# CPOX – coproporphyrinogen oxidase, Equus caballus

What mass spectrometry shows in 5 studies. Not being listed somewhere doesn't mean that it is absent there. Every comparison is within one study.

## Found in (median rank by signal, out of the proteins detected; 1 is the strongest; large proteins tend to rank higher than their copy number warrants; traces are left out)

left ventricle	rank 1200 of 3600 (2 studies, 760 to 1600)
myofibroblasts	rank 1200 of 3200 (1 study)
left atrium	rank 1300 of 3100 (3 studies, 1100 to 1900)
superficial digital flexor tendon	rank 1700 of 4600 (1 study)
common digital extensor tendon	rank 1600 of 3800 (1 study)
right atrium	rank 1700 of 3900 (2 studies, 1200 to 2200)
right ventricle	rank 1900 of 4600 (1 study)
deep digital flexor tendon	rank 2000 of 3900 (1 study)